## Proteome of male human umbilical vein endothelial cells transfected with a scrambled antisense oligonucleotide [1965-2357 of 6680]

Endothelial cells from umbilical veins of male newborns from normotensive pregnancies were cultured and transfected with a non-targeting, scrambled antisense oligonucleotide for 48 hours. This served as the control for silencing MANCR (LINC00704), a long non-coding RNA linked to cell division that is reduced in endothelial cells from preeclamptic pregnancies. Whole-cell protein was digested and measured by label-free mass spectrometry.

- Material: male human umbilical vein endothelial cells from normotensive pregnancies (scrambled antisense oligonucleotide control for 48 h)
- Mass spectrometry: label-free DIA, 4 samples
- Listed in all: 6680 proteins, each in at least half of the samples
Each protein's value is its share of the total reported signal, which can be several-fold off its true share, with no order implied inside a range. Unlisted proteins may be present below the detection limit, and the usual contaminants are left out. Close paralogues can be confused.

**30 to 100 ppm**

| gene | name |
| --- | --- |
| AAAS | Aladin |
| AASDHPPT | L-aminoadipate-semialdehyde dehydrogenase-phosphopantetheinyl transferase |
| ABCF3 | ATP-binding cassette sub-family F member 3 |
| ABLIM3 | Actin-binding LIM protein 3 |
| ACBD3 | Golgi resident protein GCP60 |
| ACIN1 | Apoptotic chromatin condensation inducer in the nucleus |
| ACOT13 | Acyl-coenzyme A thioesterase 13 |
| ACSF3 | Malonate--CoA ligase ACSF3, mitochondrial |
| ACY1 | Aminoacylase-1 |
| ADO | 2-aminoethanethiol dioxygenase |
| ADPGK | ADP-dependent glucokinase |
| ADPRS | ADP-ribosylhydrolase ARH3 |
| AFDN | Afadin |
| AHCYL1 | S-adenosylhomocysteine hydrolase-like protein 1 |
| AIP | AH receptor-interacting protein |
| AKT1S1 | Proline-rich AKT1 substrate 1 |
| ANGPT2 | Angiopoietin-2 |
| AP1G1 | AP-1 complex subunit gamma-1 |
| AP1S1 | AP-1 complex subunit sigma-1A |
| APOE | Apolipoprotein E |
| ARHGAP29 | Rho GTPase-activating protein 29 |
| ARHGEF1 | Rho guanine nucleotide exchange factor 1 |
| ARID1B | AT-rich interactive domain-containing protein 1B |
| ARL2BP | ADP-ribosylation factor-like protein 2-binding protein |
| ARL8A | ADP-ribosylation factor-like protein 8A |
| ARMCX3 | Armadillo repeat-containing X-linked protein 3 |
| ARRB1 | Beta-arrestin-1 |
| ASCC2 | Activating signal cointegrator 1 complex subunit 2 |
| ASPH | Aspartyl/asparaginyl beta-hydroxylase |
| ATF7IP | Activating transcription factor 7-interacting protein 1 |
| ATG4B | Cysteine protease ATG4B |
| ATP2B4 | Plasma membrane calcium-transporting ATPase 4 |
| ATP5IF1 | ATPase inhibitor, mitochondrial |
| ATP6V1C1 | V-type proton ATPase subunit C 1 |
| BABAM1 | BRISC and BRCA1-A complex member 1 |
| BABAM2 | BRISC and BRCA1-A complex member 2 |
| BACC1 | BPTF-associated chromatin complex component 1 |
| BAG1 | BAG family molecular chaperone regulator 1 |
| BAG2 | BAG family molecular chaperone regulator 2 |
| BAG3 | BAG family molecular chaperone regulator 3 |
| BASP1 | Brain acid soluble protein 1 |
| BIN3 | Bridging integrator 3 |
| BTF3L4 | Transcription factor BTF3 homolog 4 |
| C12orf57 | Protein C10 |
| CADPS2 | Calcium-dependent secretion activator 2 |
| CAMK2D | Calcium/calmodulin-dependent protein kinase type II subunit delta |
| CAMSAP2 | Calmodulin-regulated spectrin-associated protein 2 |
| CASP7 | Caspase-7 |
| CAST | Calpastatin |
| CCDC124 | Coiled-coil domain-containing protein 124 |
| CCDC93 | Coiled-coil domain-containing protein 93 |
| CCZ1B/CCZ1 | Vacuolar fusion protein CCZ1 homolog B |
| CD151 | CD151 antigen |
| CEBPZ | CCAAT/enhancer-binding protein zeta |
| CFL2 | Cofilin-2 |
| CHAC2 | Glutathione-specific gamma-glutamylcyclotransferase 2 |
| CHCHD3 | MICOS complex subunit MIC19 |
| CHID1 | Chitinase domain-containing protein 1 |
| CHMP5 | Charged multivesicular body protein 5 |
| CHORDC1 | Cysteine and histidine-rich domain-containing protein 1 |
| CLPTM1L | Lipid scramblase CLPTM1L |
| CLTB | Clathrin light chain B |
| CMAS | N-acylneuraminate cytidylyltransferase |
| CNOT1 | CCR4-NOT transcription complex subunit 1 |
| COASY | Bifunctional coenzyme A synthase |
| COMMD2 | COMM domain-containing protein 2 |
| COPS7A | COP9 signalosome complex subunit 7a |
| CORO7 | Coronin-7 |
| COX6C | Cytochrome c oxidase subunit 6C |
| COX7B | Cytochrome c oxidase subunit 7B, mitochondrial |
| CPSF6 | Cleavage and polyadenylation specificity factor subunit 6 |
| CPSF7 | Cleavage and polyadenylation specificity factor subunit 7 |
| CTBP2 | C-terminal-binding protein 2 |
| CTSZ | Cathepsin Z |
| CUL1 | Cullin-1 |
| CUSTOS | Protein CUSTOS |
| CZIB | CXXC motif containing zinc binding protein |
| DAG1 | Dystroglycan 1 |
| DARS2 | Aspartate--tRNA ligase, mitochondrial |
| DCTN4 | Dynactin subunit 4 |
| DCXR | L-xylulose reductase |
| DDRGK1 | DDRGK domain-containing protein 1 |
| DDX27 | Probable ATP-dependent RNA helicase DDX27 |
| DDX42 | ATP-dependent RNA helicase DDX42 |
| DHRS7 | Dehydrogenase/reductase SDR family member 7 |
| DIMT1 | Dimethyladenosine transferase |
| DNPH1 | 5-hydroxymethyl-dUMP N-hydrolase |
| DPH5 | Diphthine methyl ester synthase |
| DPP9 | Dipeptidyl peptidase 9 |
| DTD1 | D-aminoacyl-tRNA deacylase 1 |
| DUSP12 | Dual specificity protein phosphatase 12 |
| DUSP23 | Dual specificity protein phosphatase 23 |
| DYNC1LI1 | Cytoplasmic dynein 1 light intermediate chain 1 |
| EDF1 | Endothelial differentiation-related factor 1 |
| EIF2B1 | Translation initiation factor eIF2B subunit alpha |
| EIF2B5 | Translation initiation factor eIF2B subunit epsilon |
| ELP3 | Elongator complex protein 3 |
| EMC7 | Endoplasmic reticulum membrane protein complex subunit 7 |
| EML2 | Echinoderm microtubule-associated protein-like 2 |
| EML3 | Echinoderm microtubule-associated protein-like 3 |
| EPHB2 | Ephrin type-B receptor 2 |
| EPHX1 | Epoxide hydrolase 1 |
| EPS15L1 | Epidermal growth factor receptor substrate 15-like 1 |
| ERAP2 | Endoplasmic reticulum aminopeptidase 2 |
| ESAM | Endothelial cell-selective adhesion molecule |
| ESF1 | ESF1 homolog |
| EXOC1 | Exocyst complex component 1 |
| EXOC4 | Exocyst complex component 4 |
| EXOC7 | Exocyst complex component 7 |
| EXOSC2 | Exosome complex component RRP4 |
| EXOSC7 | Exosome complex component RRP42 |
| FADS2 | Acyl-CoA 6-desaturase |
| FAF2 | FAS-associated factor 2 |
| FAHD1 | Oxaloacetate tautomerase FAHD1, mitochondrial |
| FAHD2A | Oxaloacetate tautomerase FAHD2A, mitochondrial |
| FAM120A | Constitutive coactivator of PPAR-gamma-like protein 1 |
| FBXW9 | F-box/WD repeat-containing protein 9 |
| FIBP | Acidic fibroblast growth factor intracellular-binding protein |
| FIP1L1 | Pre-mRNA 3'-end-processing factor FIP1 |
| FKBP14 | Peptidyl-prolyl cis-trans isomerase FKBP14 |
| FKBP7 | Peptidyl-prolyl cis-trans isomerase FKBP7 |
| FMNL3 | Formin-like protein 3 |
| FRYL | Protein furry homolog-like |
| FTH1 | Ferritin heavy chain |
| GAK | Cyclin-G-associated kinase |
| GALNT1 | Polypeptide N-acetylgalactosaminyltransferase 1 |
| GATD3 | Glutamine amidotransferase-like class 1 domain-containing protein 3, mitochondrial |
| GBA1 | Lysosomal acid glucosylceramidase |
| GBF1 | Golgi-specific brefeldin A-resistance guanine nucleotide exchange factor 1 |
| GEMIN6 | Gem-associated protein 6 |
| GFUS | GDP-L-fucose synthase |
| GIMAP7 | GTPase IMAP family member 7 |
| GLTP | Glycolipid transfer protein |
| GMFB | Glia maturation factor beta |
| GMPPB | Mannose-1-phosphate guanylyltransferase catalytic subunit beta |
| GMPR2 | GMP reductase 2 |
| GNA13 | Guanine nucleotide-binding protein subunit alpha-13 |
| GNAI3 | Guanine nucleotide-binding protein G(i) subunit alpha-3 |
| GNAQ | Guanine nucleotide-binding protein G(q) subunit alpha |
| GNPDA2 | Glucosamine-6-phosphate deaminase 2 |
| GOLGA3 | Golgin subfamily A member 3 |
| GOLIM4 | Golgi integral membrane protein 4 |
| GPX7 | Glutathione peroxidase 7 |
| GRB10 | Growth factor receptor-bound protein 10 |
| GRSF1 | G-rich sequence factor 1 |
| GRWD1 | Glutamate-rich WD repeat-containing protein 1 |
| GSK3B | Glycogen synthase kinase-3 beta |
| GTF2F1 | General transcription factor IIF subunit 1 |
| H1-10 | Histone H1.10 |
| HACL1 | 2-hydroxyacyl-CoA lyase 1 |
| HAUS8 | HAUS augmin-like complex subunit 8 |
| HCFC1 | Host cell factor 1 |
| HDAC1 | Histone deacetylase 1 |
| HEATR5B | HEAT repeat-containing protein 5B |
| HHIP | Hedgehog-interacting protein |
| HIBADH | 3-hydroxyisobutyrate dehydrogenase, mitochondrial |
| HIBCH | 3-hydroxyisobutyryl-CoA hydrolase, mitochondrial |
| HSPA12B | Heat shock 70 kDa protein 12B |
| HSPA13 | Heat shock 70 kDa protein 13 |
| IARS2 | Isoleucine--tRNA ligase, mitochondrial |
| IFI27 | Interferon alpha-inducible protein 27, mitochondrial |
| IK | Protein Red |
| IKBIP | Inhibitor of nuclear factor kappa-B kinase-interacting protein |
| IMMT | MICOS complex subunit MIC60 |
| INPP1 | Inositol polyphosphate 1-phosphatase |
| IVD | Isovaleryl-CoA dehydrogenase, mitochondrial |
| JPT2 | Jupiter microtubule associated homolog 2 |
| KRR1 | KRR1 small subunit processome component homolog |
| L3HYPDH | Trans-3-hydroxy-L-proline dehydratase |
| LACTB | Serine beta-lactamase-like protein LACTB, mitochondrial |
| LAMTOR1 | Ragulator complex protein LAMTOR1 |
| LAMTOR2 | Ragulator complex protein LAMTOR2 |
| LANCL1 | Glutathione S-transferase LANCL1 |
| LGALS3 | Galectin-3 |
| LIMK2 | LIM domain kinase 2 |
| LSM4 | U6 snRNA-associated Sm-like protein LSm4 |
| LSM5 | U6 snRNA-associated Sm-like protein LSm5 |
| LUC7L2 | Putative RNA-binding protein Luc7-like 2 |
| MACF1 | Microtubule-actin cross-linking factor 1, isoforms 1/2/3/4/5 |
| MAFF | Transcription factor MafF |
| MAGED2 | Melanoma-associated antigen D2 |
| MAP1LC3A | Microtubule-associated protein 1 light chain 3 alpha |
| MAP1S | Microtubule-associated protein 1S |
| MAP3K20 | Mitogen-activated protein kinase kinase kinase 20 |
| MEA1 | Male-enhanced antigen 1 |
| MEMO1 | Protein MEMO1 |
| METTL9 | Protein-L-histidine N-pros-methyltransferase |
| MINDY3 | Ubiquitin carboxyl-terminal hydrolase MINDY-3 |
| MINPP1 | Multiple inositol polyphosphate phosphatase 1 |
| MLEC | Malectin |
| MMP1 | Interstitial collagenase |
| MPDU1 | Mannose-P-dolichol utilization defect 1 protein |
| MRPL13 | Large ribosomal subunit protein uL13m |
| MRPL15 | Large ribosomal subunit protein uL15m |
| MRPL38 | Large ribosomal subunit protein mL38 |
| MRPL47 | Large ribosomal subunit protein uL29m |
| MRPL50 | Large ribosomal subunit protein mL50 |
| MRPS10 | Small ribosomal subunit protein uS10m |
| MRPS16 | Small ribosomal subunit protein bS16m |
| MRPS17 | Small ribosomal subunit protein uS17m |
| MRPS27 | Small ribosomal subunit protein mS27 |
| MRPS35 | Small ribosomal subunit protein mS35 |
| MRPS7 | Small ribosomal subunit protein uS7m |
| MTHFD2 | Bifunctional methylenetetrahydrofolate dehydrogenase/cyclohydrolase, mitochondrial |
| MTOR | Serine/threonine-protein kinase mTOR |
| MVD | Diphosphomevalonate decarboxylase |
| MYCT1 | Myc target protein 1 |
| MYEF2 | Myelin expression factor 2 |
| MYO1E | Unconventional myosin-Ie |
| NAA50 | N-alpha-acetyltransferase 50 |
| NAGA | Alpha-N-acetylgalactosaminidase |
| NCAPD2 | Condensin complex subunit 1 |
| NCAPH | Condensin complex subunit 2 |
| NCBP3 | Nuclear cap-binding protein subunit 3 |
| NCLN | BOS complex subunit NCLN |
| NDUFAF4 | NADH dehydrogenase [ubiquinone] 1 alpha subcomplex assembly factor 4 |
| NECAP2 | Adaptin ear-binding coat-associated protein 2 |
| NELFE | Negative elongation factor E |
| NFKB2 | Nuclear factor NF-kappa-B p100 subunit |
| NFS1 | Cysteine desulfurase |
| NIFK | MKI67 FHA domain-interacting nucleolar phosphoprotein |
| NLE1 | Notchless protein homolog 1 |
| NMT2 | Glycylpeptide N-tetradecanoyltransferase 2 |
| NNT | NAD(P) transhydrogenase, mitochondrial |
| NOC2L | Nucleolar complex protein 2 homolog |
| NOL11 | Nucleolar protein 11 |
| NOP10 | H/ACA ribonucleoprotein complex subunit 3 |
| NOVA2 | RNA-binding protein Nova-2 |
| NPC1 | NPC intracellular cholesterol transporter 1 |
| NRAS | GTPase NRas |
| NRDC | Nardilysin |
| NRP2 | Neuropilin-2 |
| NUCB2 | Nucleobindin-2 |
| NUDT15 | Nucleotide triphosphate diphosphatase NUDT15 |
| NUFIP2 | FMR1-interacting protein NUFIP2 |
| NUP107 | Nuclear pore complex protein Nup107 |
| NUP37 | Nucleoporin Nup37 |
| NUP54 | Nucleoporin p54 |
| NXN | Nucleoredoxin |
| OAS1 | 2'-5'-oligoadenylate synthase 1 |
| OASL | 2'-5'-oligoadenylate synthase-like protein |
| OCIAD2 | OCIA domain-containing protein 2 |
| OPTN | Optineurin |
| OSTC | Oligosaccharyltransferase complex subunit OSTC |
| P4HA1 | Prolyl 4-hydroxylase subunit alpha-1 |
| PANK4 | 4'-phosphopantetheine phosphatase |
| PARP10 | Protein mono-ADP-ribosyltransferase PARP10 |
| PARP4 | Protein mono-ADP-ribosyltransferase PARP4 |
| PCCB | Propionyl-CoA carboxylase beta chain, mitochondrial |
| PDLIM4 | PDZ and LIM domain protein 4 |
| PELP1 | Proline-, glutamic acid- and leucine-rich protein 1 |
| PGGT1B | Geranylgeranyl transferase type-1 subunit beta |
| PGP | Glycerol-3-phosphate phosphatase |
| PHPT1 | 14 kDa phosphohistidine phosphatase |
| PIGK | GPI-anchor transamidase |
| PKN1 | Serine/threonine-protein kinase N1 |
| PLA2G4A | Cytosolic phospholipase A2 |
| PLAA | Phospholipase A-2-activating protein |
| PLCG1 | 1-phosphatidylinositol 4,5-bisphosphate phosphodiesterase gamma-1 |
| PLXNA2 | Plexin-A2 |
| PMPCB | Mitochondrial-processing peptidase subunit beta |
| PNKP | Bifunctional polynucleotide phosphatase/kinase |
| PNO1 | RNA-binding protein PNO1 |
| POFUT1 | GDP-fucose protein O-fucosyltransferase 1 |
| POLR1C | DNA-directed RNA polymerases I and III subunit RPAC1 |
| POLR2E | DNA-directed RNA polymerases I, II, and III subunit RPABC1 |
| PPFIBP1 | Liprin-beta-1 |
| PPIH | Peptidyl-prolyl cis-trans isomerase H |
| PPIL1 | Peptidyl-prolyl cis-trans isomerase-like 1 |
| PPP1CC | Serine/threonine-protein phosphatase PP1-gamma catalytic subunit |
| PPP4C | Serine/threonine-protein phosphatase 4 catalytic subunit |
| PPP4R1 | Serine/threonine-protein phosphatase 4 regulatory subunit 1 |
| PPP6C | Serine/threonine-protein phosphatase 6 catalytic subunit |
| PPP6R3 | Serine/threonine-protein phosphatase 6 regulatory subunit 3 |
| PQBP1 | Polyglutamine-binding protein 1 |
| PRPF3 | U4/U6 small nuclear ribonucleoprotein Prp3 |
| PRPS1 | Ribose-phosphate pyrophosphokinase 1 |
| PRPSAP2 | Phosphoribosyl pyrophosphate synthase-associated protein 2 |
| PSMB9 | Proteasome subunit beta type-9 |
| PSMD9 | 26S proteasome non-ATPase regulatory subunit 9 |
| PSPC1 | Paraspeckle component 1 |
| PSPH | Phosphoserine phosphatase |
| PTPRB | Receptor-type tyrosine-protein phosphatase beta |
| QDPR | Dihydropteridine reductase |
| QKI | KH domain-containing RNA-binding protein QKI |
| QTRT1 | Queuine tRNA-ribosyltransferase catalytic subunit 1 |
| RAB3GAP1 | Rab3 GTPase-activating protein catalytic subunit |
| RAB8B | Ras-related protein Rab-8B |
| RAI14 | Ankycorbin |
| RANBP3 | Ran-binding protein 3 |
| RAP2C | Ras-related protein Rap-2c |
| RAVER1 | Ribonucleoprotein PTB-binding 1 |
| RBM12 | RNA-binding protein 12 |
| RCN2 | Reticulocalbin-2 |
| REEP5 | Receptor expression-enhancing protein 5 |
| RELA | Transcription factor p65 |
| RELL1 | RELT-like protein 1 |
| RHEB | GTP-binding protein Rheb |
| RHOG | Rho-related GTP-binding protein RhoG |
| RIOK3 | Serine/threonine-protein kinase RIO3 |
| RMDN1 | Regulator of microtubule dynamics protein 1 |
| RNF114 | E3 ubiquitin-protein ligase RNF114 |
| ROCK2 | Rho-associated protein kinase 2 |
| RPA2 | Replication protein A 32 kDa subunit |
| RPAP3 | RNA polymerase II-associated protein 3 |
| RPF2 | Ribosome production factor 2 homolog |
| RPL26L1 | Ribosomal protein uL24-like |
| RPRD1B | Regulation of nuclear pre-mRNA domain-containing protein 1B |
| RRAGA | Ras-related GTP-binding protein A |
| RRP15 | RRP15-like protein |
| SACS | Sacsin |
| SAFB | Scaffold attachment factor B1 |
| SART3 | Spliceosome associated factor 3, U4/U6 recycling protein |
| SCAMP3 | Secretory carrier-associated membrane protein 3 |
| SCRIB | Protein scribble homolog |
| SEC14L2 | SEC14-like protein 2 |
| SFXN1 | Sideroflexin-1 |
| SLC27A3 | Long-chain fatty acid transport protein 3 |
| SLC4A7 | Sodium bicarbonate cotransporter 3 |
| SLC7A1 | High affinity cationic amino acid transporter 1 |
| SMAP1 | Stromal membrane-associated protein 1 |
| SMG7 | Nonsense-mediated mRNA decay factor SMG7 |
| SMPD4 | Sphingomyelin phosphodiesterase 4 |
| SNRPC | U1 small nuclear ribonucleoprotein C |
| SNX17 | Sorting nexin-17 |
| SNX9 | Sorting nexin-9 |
| SPAG5 | Sperm-associated antigen 5 |
| SPATS2L | SPATS2-like protein |
| SPECC1L | Cytospin-A |
| SRPX | Sushi repeat-containing protein SRPX |
| STAM | Signal transducing adapter molecule 1 |
| STARD13 | StAR-related lipid transfer protein 13 |
| STAT2 | Signal transducer and activator of transcription 2 |
| STAU1 | Double-stranded RNA-binding protein Staufen homolog 1 |
| STK17A | Serine/threonine-protein kinase 17A |
| STK4 | Serine/threonine-protein kinase 4 |
| STXBP3 | Syntaxin-binding protein 3 |
| SUCLA2 | Succinate--CoA ligase [ADP-forming] subunit beta, mitochondrial |
| SUMO1 | Small ubiquitin-related modifier 1 |
| SUMO2 | Small ubiquitin-related modifier 2 |
| SUPT5H | Transcription elongation factor SPT5 |
| SVIL | Supervillin |
| SYMPK | Symplekin |
| SYNJ2 | Synaptojanin-2 |
| TAP2 | Antigen peptide transporter 2 |
| TBC1D24 | TBC1 domain family member 24 |
| TBCD | Tubulin-specific chaperone D |
| TBCE | Tubulin-specific chaperone E |
| TECR | Very-long-chain enoyl-CoA reductase |
| TELO2 | Telomere length regulation protein TEL2 homolog |
| TEX10 | Testis-expressed protein 10 |
| TFAM | Transcription factor A, mitochondrial |
| THOC2 | THO complex subunit 2 |
| THOC6 | THO complex subunit 6 |
| TOMM70 | Mitochondrial import receptor subunit TOM70 |
| TRAPPC13 | Trafficking protein particle complex subunit 13 |
| TRAPPC3 | Trafficking protein particle complex subunit 3 |
| TRIM16 | Tripartite motif-containing protein 16 |
| TRIP10 | Cdc42-interacting protein 4 |
| TRIP12 | E3 ubiquitin-protein ligase TRIP12 |
| TRIP13 | Pachytene checkpoint protein 2 homolog |
| TSPAN14 | Tetraspanin-14 |
| TXNDC9 | Thioredoxin domain-containing protein 9 |
| TYMS | Thymidylate synthase |
| UBA5 | Ubiquitin-like modifier-activating enzyme 5 |
| UBE2Z | Ubiquitin-conjugating enzyme E2 Z |
| UBFD1 | Ubiquitin domain-containing protein UBFD1 |
| UPF1 | Regulator of nonsense transcripts 1 |
| USP10 | Ubiquitin carboxyl-terminal hydrolase 10 |
| USP47 | Ubiquitin carboxyl-terminal hydrolase 47 |
| USP9X | Ubiquitin carboxyl-terminal hydrolase 9X |
| UTP18 | U3 small nucleolar RNA-associated protein 18 homolog |
| VAMP5 | Vesicle-associated membrane protein 5 |
| VDAC2 | Non-selective voltage-gated ion channel VDAC2 |
| VIRMA | Protein virilizer homolog |
| VPS16 | Vacuolar protein sorting-associated protein 16 homolog |
| VPS4A | Vacuolar protein sorting-associated protein 4A |
| VRK1 | Serine/threonine-protein kinase VRK1 |
| WASHC5 | WASH complex subunit 5 |
| WBP11 | WW domain-binding protein 11 |
| WDR12 | Ribosome biogenesis protein WDR12 |
| WDR43 | WD repeat-containing protein 43 |
| WDR44 | WD repeat-containing protein 44 |
| WDR82 | WD repeat-containing protein 82 |
| XAB2 | Pre-mRNA-splicing factor SYF1 |
| YARS2 | Tyrosine--tRNA ligase, mitochondrial |
| YKT6 | Synaptobrevin homolog YKT6 |
| ZDHHC13 | Palmitoyltransferase ZDHHC13 |
| ZDHHC5 | Palmitoyltransferase ZDHHC5 |
| ZFR | Zinc finger RNA-binding protein |
| ZNF326 | DBIRD complex subunit ZNF326 |
| ZNF706 | Zinc finger protein 706 |
| ZNRD2 | Protein ZNRD2 |